Title: RPS29 (Small ribosomal subunit protein uS14), Chlorocebus sabaeus [A0A0D9RRX9]

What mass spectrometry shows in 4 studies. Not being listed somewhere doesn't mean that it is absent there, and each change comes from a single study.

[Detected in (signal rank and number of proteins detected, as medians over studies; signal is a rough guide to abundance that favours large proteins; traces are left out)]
  COS-7 cells  #260 of 7900 (1 study)
  Vero E6 cells (Chlorocebus sabaeus with Severe acute respiratory syndrome coronavirus 2)  #590 of 4400 (3 studies, 220 to 2800)
  Vero E6 cells  #1500 of 5100 (2 studies, 260 to 2800)